== EFEMP2 (EGF containing fibulin extracellular matrix protein 2) in Sus scrofa ==

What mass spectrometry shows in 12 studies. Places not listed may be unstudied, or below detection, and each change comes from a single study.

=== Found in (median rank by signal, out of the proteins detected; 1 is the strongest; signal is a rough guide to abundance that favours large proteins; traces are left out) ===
- artery  #230 of 2100 (1 study)
- cerebrospinal fluid  #170 of 740 (1 study)
- articular cartilage  #260 of 520 (1 study)
- lung  #960 of 4600 (1 study)
- blood plasma  #560 of 1000 (1 study)
- pancreas  #1500 of 6000 (1 study)
- lung lower lobe  #1200 of 3200 (1 study)
- lung  #1500 of 4200 (2 studies)
- lung upper lobe  #1400 of 2900 (1 study)
- longissimus dorsi muscle  #2900 of 5100 (1 study)
- right atrium  #3100 of 5200 (1 study)
- endometrium  #3100 of 5100 (1 study)
- left atrium  #3200 of 5200 (1 study)
- right ventricle  #3400 of 5000 (1 study)

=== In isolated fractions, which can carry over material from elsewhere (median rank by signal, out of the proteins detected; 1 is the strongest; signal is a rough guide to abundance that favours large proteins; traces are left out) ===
- artery, decellularized extracellular matrix  #450 of 2400 (1 study)

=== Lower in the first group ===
- longissimus dorsi muscle of large-body Lijiang pigs; 6 months vs 0 months old, large-body Lijiang pigs: 2.5x (n=3)